## Protein abundance in an engineered Escherichia coli redox selection strain carrying an uninduced expression plasmid (rows 1–342 of 1368)

These are uninduced cultures of an engineered Escherichia coli selection strain whose growth is coupled to NADPH reoxidation. The strain carries an IPTG-inducible expression plasmid. The study uses this kind of strain, co-fed with acetate alongside glucose, to select reductases of acetyl-CoA-derived pathways such as a mevalonate pathway HMG-CoA reductase.

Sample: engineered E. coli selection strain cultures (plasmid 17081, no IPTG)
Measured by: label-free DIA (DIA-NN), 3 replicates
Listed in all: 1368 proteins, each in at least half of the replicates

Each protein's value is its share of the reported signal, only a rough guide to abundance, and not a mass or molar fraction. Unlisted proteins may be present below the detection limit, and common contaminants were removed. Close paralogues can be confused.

Gene,Accession,Description,Share (%)
yqhD,Q46856,NADPH-dependent aldehyde reductase YqhD,9.7
tufA/tufB,P0CE47,Elongation factor Tu 1,4.3
acnB,P36683,Aconitate hydratase B,2.7
ompA,P0A910,Outer membrane protein A,2.1
icd,P08200,Isocitrate dehydrogenase [NADP],1.8
gltB,P09831,Glutamate synthase [NADPH] large chain,1.4
metE,P25665,5-methyltetrahydropteroyltriglutamate--homocysteine methyltransferase,1.4
gltA,P0ABH7,Citrate synthase,1.3
gatZ,P0C8J8,"D-tagatose-1,6-bisphosphate aldolase subunit GatZ",1
rpoC,P0A8T7,DNA-directed RNA polymerase subunit beta',1
ppc,P00864,Phosphoenolpyruvate carboxylase,1
aceE,P0AFG8,Pyruvate dehydrogenase E1 component,0.93
sucA,P0AFG3,2-oxoglutarate dehydrogenase E1 component,0.92
pflB,P09373,Formate acetyltransferase 1,0.87
rpoB,P0A8V2,DNA-directed RNA polymerase subunit beta,0.87
fusA,P0A6M8,Elongation factor G,0.8
sucC,P0A836,Succinate--CoA ligase [ADP-forming] subunit beta,0.77
gdhA,P00370,NADP-specific glutamate dehydrogenase,0.7
atoB,P76461,Acetyl-CoA acetyltransferase,0.7
sdhA,P0AC41,Succinate dehydrogenase flavoprotein subunit,0.66
mdh,P61889,Malate dehydrogenase,0.65
atpA,P0ABB0,ATP synthase subunit alpha,0.63
gapA,P0A9B2,Glyceraldehyde-3-phosphate dehydrogenase A,0.57
aroF,P00888,"Phospho-2-dehydro-3-deoxyheptonate aldolase, Tyr-sensitive",0.56
adhE,P0A9Q7,Bifunctional aldehyde-alcohol dehydrogenase AdhE,0.56
dnaK,P0A6Y8,Chaperone protein DnaK,0.54
katE,P21179,Catalase HPII,0.52
aldA,P25553,Lactaldehyde dehydrogenase,0.52
gatY,P0C8J6,"D-tagatose-1,6-bisphosphate aldolase subunit GatY",0.51
ppsA,P23538,Phosphoenolpyruvate synthase,0.48
rpsA,P0AG67,Small ribosomal subunit protein bS1,0.48
pheT,P07395,Phenylalanine--tRNA ligase beta subunit,0.48
dkgA,Q46857,Methylglyoxal reductase DkgA,0.48
glcB,P37330,Malate synthase G,0.47
pnp,P05055,Polyribonucleotide nucleotidyltransferase,0.47
ompC,P06996,Outer membrane porin C,0.46
aceB,P08997,Malate synthase A,0.45
cysK,P0ABK5,Cysteine synthase A,0.45
aspC,P00509,Aspartate aminotransferase,0.42
tig,P0A850,Trigger factor,0.42
groEL,P0A6F5,Chaperonin GroEL,0.41
eno,P0A6P9,Enolase,0.39
atpD,P0ABB4,ATP synthase subunit beta,0.38
glnA,P0A9C5,Glutamine synthetase,0.37
lpdA,P0A9P0,Dihydrolipoyl dehydrogenase,0.36
gnd,P00350,"6-phosphogluconate dehydrogenase, decarboxylating",0.36
lysC,P08660,Lysine-sensitive aspartokinase 3,0.36
acnA,P25516,Aconitate hydratase A,0.34
glmS,P17169,Glutamine--fructose-6-phosphate aminotransferase [isomerizing],0.33
ahpC,P0AE08,Alkyl hydroperoxide reductase C,0.33
ilvC,P05793,Ketol-acid reductoisomerase (NADP(+)),0.32
sucD,P0AGE9,Succinate--CoA ligase [ADP-forming] subunit alpha,0.32
malP,P00490,Maltodextrin phosphorylase,0.32
nuoB,P0AFC7,NADH-quinone oxidoreductase subunit B,0.31
oppA,P23843,Periplasmic oligopeptide-binding protein OppA,0.31
ompX,P0A917,Outer membrane protein X,0.3
sucB,P0AFG6,Dihydrolipoyllysine-residue succinyltransferase component of 2-oxoglutarate dehydrogenase complex,0.3
trpE,P00895,Anthranilate synthase component 1,0.3
tyrA,P07023,T-protein,0.29
infB,P0A705,Translation initiation factor IF-2,0.29
clpB,P63284,Chaperone protein ClpB,0.29
metQ,P28635,D-methionine-binding lipoprotein MetQ,0.28
purA,P0A7D4,Adenylosuccinate synthetase,0.28
ileS,P00956,Isoleucine--tRNA ligase,0.28
rplE,P62399,Large ribosomal subunit protein uL5,0.28
ptsI,P08839,Phosphoenolpyruvate-protein phosphotransferase,0.28
tktA,P27302,Transketolase 1,0.27
pykF,P0AD61,Pyruvate kinase I,0.27
malE,P0AEX9,Maltose/maltodextrin-binding periplasmic protein,0.27
proS,P16659,Proline--tRNA ligase,0.27
metG,P00959,Methionine--tRNA ligase,0.27
rne,P21513,Ribonuclease E,0.27
glyS,P00961,Glycine--tRNA ligase beta subunit,0.26
gltD,P09832,Glutamate synthase [NADPH] small chain,0.26
dppA,P23847,Dipeptide-binding protein,0.26
tsf,P0A6P1,Elongation factor Ts,0.25
rplB,P60422,Large ribosomal subunit protein uL2,0.25
valS,P07118,Valine--tRNA ligase,0.25
lysS,P0A8N3,Lysine--tRNA ligase,0.25
thrA,P00561,Bifunctional aspartokinase/homoserine dehydrogenase 1,0.25
lpp,P69776,Major outer membrane lipoprotein Lpp,0.25
alaS,P00957,Alanine--tRNA ligase,0.25
aspS,P21889,Aspartate--tRNA ligase,0.24
rpsD,P0A7V8,Small ribosomal subunit protein uS4,0.24
pgk,P0A799,Phosphoglycerate kinase,0.24
rpoA,P0A7Z4,DNA-directed RNA polymerase subunit alpha,0.24
rpsC,P0A7V3,Small ribosomal subunit protein uS3,0.24
acs,P27550,Acetyl-coenzyme A synthetase,0.23
sdhB,P07014,Succinate dehydrogenase iron-sulfur subunit,0.23
glyA,P0A825,Serine hydroxymethyltransferase,0.23
maeB,P76558,NADP-dependent malic enzyme,0.22
leuS,P07813,Leucine--tRNA ligase,0.21
aceF,P06959,Dihydrolipoyllysine-residue acetyltransferase component of pyruvate dehydrogenase complex,0.21
guaA,P04079,GMP synthase [glutamine-hydrolyzing],0.21
serA,P0A9T0,D-3-phosphoglycerate dehydrogenase,0.21
carB,P00968,Carbamoyl phosphate synthase large chain,0.21
argG,P0A6E4,Argininosuccinate synthase,0.2
leuC,P0A6A6,3-isopropylmalate dehydratase large subunit,0.2
nuoC,P33599,NADH-quinone oxidoreductase subunit C/D,0.2
fabB,P0A953,3-oxoacyl-[acyl-carrier-protein] synthase 1,0.2
serC,P23721,Phosphoserine aminotransferase,0.2
gpmA,P62707,"2,3-bisphosphoglycerate-dependent phosphoglycerate mutase",0.19
guaB,P0ADG7,Inosine-5'-monophosphate dehydrogenase,0.19
pepN,P04825,Aminopeptidase N,0.19
rplA,P0A7L0,Large ribosomal subunit protein uL1,0.19
rplF,P0AG55,Large ribosomal subunit protein uL6,0.19
nusA,P0AFF6,Transcription termination/antitermination protein NusA,0.18
leuB,P30125,3-isopropylmalate dehydrogenase,0.18
znuA,P39172,High-affinity zinc uptake system protein ZnuA,0.18
ompF,P02931,Outer membrane porin F,0.18
rpsB,P0A7V0,Small ribosomal subunit protein uS2,0.18
asd,P0A9Q9,Aspartate-semialdehyde dehydrogenase,0.18
thrS,P0A8M3,Threonine--tRNA ligase,0.18
dps,P0ABT2,DNA protection during starvation protein,0.17
serS,P0A8L1,Serine--tRNA ligase,0.17
gadB,P69910,Glutamate decarboxylase beta,0.17
purL,P15254,Phosphoribosylformylglycinamidine synthase,0.17
talB,P0A870,Transaldolase B,0.17
tktB,P33570,Transketolase 2,0.17
leuA,P09151,2-isopropylmalate synthase,0.17
metK,P0A817,S-adenosylmethionine synthase,0.17
ftsH,P0AAI3,ATP-dependent zinc metalloprotease FtsH,0.17
rpsG,P02359,Small ribosomal subunit protein uS7,0.16
livJ,P0AD96,Leu/Ile/Val-binding protein,0.16
fbaA,P0AB71,Fructose-bisphosphate aldolase class 2,0.16
asnS,P0A8M0,Asparagine--tRNA ligase,0.16
iscS,P0A6B7,Cysteine desulfurase IscS,0.16
gyrA,P0AES4,DNA gyrase subunit A,0.16
rplI,P0A7R1,Large ribosomal subunit protein bL9,0.16
typA,P32132,GTP-binding protein TypA/BipA,0.16
katG,P13029,Catalase-peroxidase,0.16
gyrB,P0AES6,DNA gyrase subunit B,0.16
metH,P13009,Methionine synthase,0.16
secA,P10408,Protein translocase subunit SecA,0.15
rplO,P02413,Large ribosomal subunit protein uL15,0.15
yeaG,P0ACY3,Serine/threonine kinase YeaG,0.15
nuoG,P33602,NADH-quinone oxidoreductase subunit G,0.15
pta,P0A9M8,Phosphate acetyltransferase,0.15
trpB,P0A879,Tryptophan synthase beta chain,0.15
fbaB,P0A991,Fructose-bisphosphate aldolase class 1,0.15
pepD,P15288,Cytosol non-specific dipeptidase,0.15
slt,P0AGC3,Soluble lytic murein transglycosylase,0.14
ugd,P76373,UDP-glucose 6-dehydrogenase,0.14
glnS,P00962,Glutamine--tRNA ligase,0.14
gmd,P0AC88,"GDP-mannose 4,6-dehydratase",0.14
rplJ,P0A7J3,Large ribosomal subunit protein uL10,0.14
rho,P0AG30,Transcription termination factor Rho,0.13
dapD,P0A9D8,"2,3,4,5-tetrahydropyridine-2,6-dicarboxylate N-succinyltransferase",0.13
rpsE,P0A7W1,Small ribosomal subunit protein uS5,0.13
rplV,P61175,Large ribosomal subunit protein uL22,0.13
ettA,P0A9W3,Energy-dependent translational throttle protein EttA,0.13
lon,P0A9M0,Lon protease,0.13
talA,P0A867,Transaldolase A,0.13
gatC,P69831,PTS system galactitol-specific EIIC component,0.13
tyrB,P04693,Aromatic-amino-acid aminotransferase,0.13
rnb,P30850,Exoribonuclease 2,0.13
rplD,P60723,Large ribosomal subunit protein uL4,0.13
rpsJ,P0A7R5,Small ribosomal subunit protein uS10,0.13
ftsZ,P0A9A6,Cell division protein FtsZ,0.13
rnr,P21499,Ribonuclease R,0.13
mreB,P0A9X4,Cell shape-determining protein MreB,0.12
metL,P00562,Bifunctional aspartokinase/homoserine dehydrogenase 2,0.12
mfd,P30958,Transcription-repair-coupling factor,0.12
pykA,P21599,Pyruvate kinase II,0.12
rpsS,P0A7U3,Small ribosomal subunit protein uS19,0.12
gabD,P25526,Succinate-semialdehyde dehydrogenase [NADP(+)] GabD,0.12
pckA,P22259,Phosphoenolpyruvate carboxykinase (ATP),0.12
argD,P18335,Acetylornithine/succinyldiaminopimelate aminotransferase,0.11
crp,P0ACJ8,DNA-binding transcriptional dual regulator CRP,0.11
trpC,P00909,Tryptophan biosynthesis protein TrpCF,0.11
sodB,P0AGD3,Superoxide dismutase [Fe],0.11
cspC,P0A9Y6,Cold shock-like protein CspC,0.11
cysJ,P38038,Sulfite reductase [NADPH] flavoprotein alpha-component,0.11
dld,P06149,Quinone-dependent D-lactate dehydrogenase,0.11
gatD,P0A9S3,Galactitol 1-phosphate 5-dehydrogenase,0.11
asnB,P22106,Asparagine synthetase B [glutamine-hydrolyzing],0.11
rplM,P0AA10,Large ribosomal subunit protein uL13,0.11
gatA,P69828,PTS system galactitol-specific EIIA component,0.11
prs,P0A717,Ribose-phosphate pyrophosphokinase,0.11
gabT,P22256,4-aminobutyrate aminotransferase GabT,0.11
pntA,P07001,NAD(P) transhydrogenase subunit alpha,0.11
rplQ,P0AG44,Large ribosomal subunit protein bL17,0.11
poxB,P07003,Pyruvate dehydrogenase [ubiquinone],0.11
sodA,P00448,Superoxide dismutase [Mn],0.1
ahpF,P35340,Alkyl hydroperoxide reductase subunit F,0.1
gcd,P15877,Quinoprotein glucose dehydrogenase,0.1
pheS,P08312,Phenylalanine--tRNA ligase alpha subunit,0.1
ilvI,P00893,Acetolactate synthase isozyme 3 large subunit,0.1
pyrB,P0A786,Aspartate carbamoyltransferase catalytic subunit,0.1
gltX,P04805,Glutamate--tRNA ligase,0.1
thiC,P30136,Phosphomethylpyrimidine synthase,0.1
pepB,P37095,Peptidase B,0.1
rpsM,P0A7S9,Small ribosomal subunit protein uS13,0.1
glgP,P0AC86,Glycogen phosphorylase,0.099
hns,P0ACF8,DNA-binding protein H-NS,0.099
manX,P69797,PTS system mannose-specific EIIAB component,0.099
rpsK,P0A7R9,Small ribosomal subunit protein uS11,0.099
bamA,P0A940,Outer membrane protein assembly factor BamA,0.098
rplK,P0A7J7,Large ribosomal subunit protein uL11,0.098
cysI,P17846,Sulfite reductase [NADPH] hemoprotein beta-component,0.098
alaC,P77434,Glutamate-pyruvate aminotransferase AlaC,0.095
trpGD,P00904,Bifunctional protein TrpGD,0.095
fabI,P0AEK4,Enoyl-[acyl-carrier-protein] reductase [NADH] FabI,0.093
grcA,P68066,Autonomous glycyl radical cofactor,0.093
ydiJ,P77748,D-2-hydroxyglutarate dehydrogenase,0.093
mrcB,P02919,Penicillin-binding protein 1B,0.092
rplC,P60438,Large ribosomal subunit protein uL3,0.092
hldD,P67910,ADP-L-glycero-D-manno-heptose-6-epimerase,0.092
thrC,P00934,Threonine synthase,0.091
hisS,P60906,Histidine--tRNA ligase,0.091
pepQ,P21165,Xaa-Pro dipeptidase,0.09
yfhM,P76578,Alpha-2-macroglobulin,0.09
topA,P06612,DNA topoisomerase 1,0.089
ydgA,P77804,Protein YdgA,0.089
acrB,P31224,Multidrug efflux pump subunit AcrB,0.088
adk,P69441,Adenylate kinase,0.088
lepA,P60785,Elongation factor 4,0.087
rplS,P0A7K6,Large ribosomal subunit protein bL19,0.087
secD,P0AG90,Protein translocase subunit SecD,0.087
lamB,P02943,Maltoporin,0.087
fbp,P0A993,"Fructose-1,6-bisphosphatase class 1",0.086
deoB,P0A6K6,Phosphopentomutase,0.086
rplY,P68919,Large ribosomal subunit protein bL25,0.086
dcp,P24171,Dipeptidyl carboxypeptidase,0.086
rpsH,P0A7W7,Small ribosomal subunit protein uS8,0.085
prfB,P07012,Peptide chain release factor RF2,0.084
wzc,P76387,Tyrosine-protein kinase wzc,0.084
rplP,P0ADY7,Large ribosomal subunit protein uL16,0.084
metAS,P07623,Homoserine O-succinyltransferase,0.083
rpsI,P0A7X3,Small ribosomal subunit protein uS9,0.083
hupA,P0ACF0,DNA-binding protein HU-alpha,0.083
galF,P0AAB6,UTP--glucose-1-phosphate uridylyltransferase,0.083
aroG,P0AB91,"Phospho-2-dehydro-3-deoxyheptonate aldolase, Phe-sensitive",0.083
htpG,P0A6Z3,Chaperone protein HtpG,0.082
zwf,P0AC53,Glucose-6-phosphate 1-dehydrogenase,0.082
grxB,P0AC59,Glutaredoxin 2,0.082
crr,P69783,PTS system glucose-specific EIIA component,0.082
mdoG,P33136,Glucans biosynthesis protein G,0.082
tyrS,P0AGJ9,Tyrosine--tRNA ligase,0.081
dacA,P0AEB2,D-alanyl-D-alanine carboxypeptidase DacA,0.081
argH,P11447,Argininosuccinate lyase,0.081
rhlB,P0A8J8,ATP-dependent RNA helicase RhlB,0.081
dapB,P04036,4-hydroxy-tetrahydrodipicolinate reductase,0.08
mdoH,P62517,Glucans biosynthesis glucosyltransferase H,0.08
cyoB,P0ABI8,Cytochrome bo(3) ubiquinol oxidase subunit 1,0.08
rplN,P0ADY3,Large ribosomal subunit protein uL14,0.079
ppiD,P0ADY1,Periplasmic chaperone PpiD,0.079
prlC,P27298,Oligopeptidase A,0.079
otsA,P31677,Trehalose-6-phosphate synthase,0.079
rplX,P60624,Large ribosomal subunit protein uL24,0.078
lrp,P0ACJ0,Leucine-responsive regulatory protein,0.078
kbp,P0ADE6,Potassium binding protein Kbp,0.078
malQ,P15977,4-alpha-glucanotransferase,0.077
dhaK,P76015,"PEP-dependent dihydroxyacetone kinase, dihydroxyacetone-binding subunit DhaK",0.076
minD,P0AEZ3,Septum site-determining protein MinD,0.076
plsB,P0A7A7,Glycerol-3-phosphate acyltransferase,0.076
metC,P06721,Cystathionine beta-lyase MetC,0.076
pal,P0A912,Peptidoglycan-associated lipoprotein,0.075
arcA,P0A9Q1,Aerobic respiration control protein ArcA,0.075
pgm,P36938,Phosphoglucomutase,0.074
purH,P15639,Bifunctional purine biosynthesis protein PurH,0.074
hupB,P0ACF4,DNA-binding protein HU-beta,0.074
ompT,P09169,Protease 7,0.073
tcyJ,P0AEM9,L-cystine-binding protein TcyJ,0.073
nrdA,P00452,Ribonucleoside-diphosphate reductase 1 subunit alpha,0.072
maeA,P26616,NAD-dependent malic enzyme,0.072
hslU,P0A6H5,ATP-dependent protease ATPase subunit HslU,0.071
pncB,P18133,Nicotinate phosphoribosyltransferase,0.071
glgA,P0A6U8,Glycogen synthase,0.07
rpsF,P02358,Small ribosomal subunit protein bS6,0.07
rpsU,P68679,Small ribosomal subunit protein bS21,0.07
pfkA,P0A796,ATP-dependent 6-phosphofructokinase isozyme 1,0.07
glgB,P07762,"1,4-alpha-glucan branching enzyme GlgB",0.069
rcsD,P39838,Phosphotransferase RcsD,0.069
rplT,P0A7L3,Large ribosomal subunit protein bL20,0.069
cydA,P0ABJ9,Cytochrome bd-I ubiquinol oxidase subunit 1,0.068
purB,P0AB89,Adenylosuccinate lyase,0.068
narG,P09152,Respiratory nitrate reductase 1 alpha chain,0.068
yghA,P0AG84,Uncharacterized oxidoreductase YghA,0.067
speA,P21170,Biosynthetic arginine decarboxylase,0.067
mscS,P0C0S1,Small-conductance mechanosensitive channel,0.067
accA,P0ABD5,Acetyl-coenzyme A carboxylase carboxyl transferase subunit alpha,0.066
argS,P11875,Arginine--tRNA ligase,0.066
ptsH,P0AA04,Phosphocarrier protein HPr,0.066
can,P61517,Carbonic anhydrase 2,0.066
nadE,P18843,NH(3)-dependent NAD(+) synthetase,0.066
fabG,P0AEK2,3-oxoacyl-[acyl-carrier-protein] reductase FabG,0.066
manZ,P69805,PTS system mannose-specific EIID component,0.065
rplR,P0C018,Large ribosomal subunit protein uL18,0.065
hisJ,P0AEU0,Histidine-binding periplasmic protein,0.063
cyoA,P0ABJ1,Cytochrome bo(3) ubiquinol oxidase subunit 2,0.063
mukB,P22523,Chromosome partition protein MukB,0.063
acrA,P0AE06,Multidrug efflux pump subunit AcrA,0.063
rpmD,P0AG51,Large ribosomal subunit protein uL30,0.063
pyrC,P05020,Dihydroorotase,0.063
polA,P00582,DNA polymerase I,0.062
copA,Q59385,Copper-exporting P-type ATPase,0.062
clpA,P0ABH9,ATP-dependent Clp protease ATP-binding subunit ClpA,0.062
rplU,P0AG48,Large ribosomal subunit protein bL21,0.062
rpsR,P0A7T7,Small ribosomal subunit protein bS18,0.061
fumA,P0AC33,"Fumarate hydratase class I, aerobic",0.06
ppa,P0A7A9,Inorganic pyrophosphatase,0.06
pepA,P68767,Cytosol aminopeptidase,0.06
ygfZ,P0ADE8,tRNA-modifying protein YgfZ,0.06
hcxB,P30178,Hydroxycarboxylate dehydrogenase B,0.06
acpP,P0A6A8,Acyl carrier protein,0.06
mtlA,P00550,PTS system mannitol-specific EIICBA component,0.06
kdsA,P0A715,2-dehydro-3-deoxyphosphooctonate aldolase,0.059
rpsP,P0A7T3,Small ribosomal subunit protein bS16,0.059
osmC,P0C0L2,Peroxiredoxin OsmC,0.059
tpx,P0A862,Thiol peroxidase,0.058
uvrA,P0A698,UvrABC system protein A,0.058
hflK,P0ABC7,Modulator of FtsH protease HflK,0.058
potF,P31133,Putrescine-binding periplasmic protein PotF,0.058
ptsP,P37177,Phosphoenolpyruvate-dependent phosphotransferase system,0.057
ydgH,P76177,Protein YdgH,0.057
rplL,P0A7K2,Large ribosomal subunit protein bL12,0.057
atpG,P0ABA6,ATP synthase gamma chain,0.057
accC,P24182,Biotin carboxylase,0.056
purC,P0A7D7,Phosphoribosylaminoimidazole-succinocarboxamide synthase,0.056
osmE,P0ADB1,Osmotically-inducible putative lipoprotein OsmE,0.056
rpsL,P0A7S3,Small ribosomal subunit protein uS12,0.056
glmM,P31120,Phosphoglucosamine mutase,0.055
yraQ,P45468,UPF0718 protein YraQ,0.055
pheA,P0A9J8,Bifunctional chorismate mutase/prephenate dehydratase,0.054
rpmB,P0A7M2,Large ribosomal subunit protein bL28,0.054
uspA,P0AED0,Universal stress protein A,0.054
fabA,P0A6Q3,3-hydroxydecanoyl-[acyl-carrier-protein] dehydratase,0.054
manC,P24174,Mannose-1-phosphate guanylyltransferase,0.053
kgtP,P0AEX3,Alpha-ketoglutarate permease,0.053
thiE,P30137,Thiamine-phosphate synthase,0.053
wrbA,P0A8G6,NAD(P)H dehydrogenase (quinone),0.052
hemB,P0ACB2,Delta-aminolevulinic acid dehydratase,0.052
clpX,P0A6H1,ATP-dependent Clp protease ATP-binding subunit ClpX,0.052
rpoD,P00579,RNA polymerase sigma factor RpoD,0.051
potA,P69874,Spermidine/putrescine import ATP-binding protein PotA,0.051
dacC,P08506,D-alanyl-D-alanine carboxypeptidase DacC,0.051
ppk,P0A7B1,Polyphosphate kinase,0.051
malK,P68187,Maltose/maltodextrin import ATP-binding protein MalK,0.051
ffh,P0AGD7,Signal recognition particle protein,0.051
galU,P0AEP3,UTP--glucose-1-phosphate uridylyltransferase,0.051
pepP,P15034,Xaa-Pro aminopeptidase,0.051

YqhD, an NADPH-dependent aldehyde reductase, is the most abundant protein, ahead of elongation factor Tu; this fits a host that needs NADPH sinks. Enzymes of the TCA cycle and glyoxylate shunt (aconitase B, NADP-dependent isocitrate dehydrogenase, citrate synthase, malate synthases A and G) rank highly, consistent with acetate metabolism.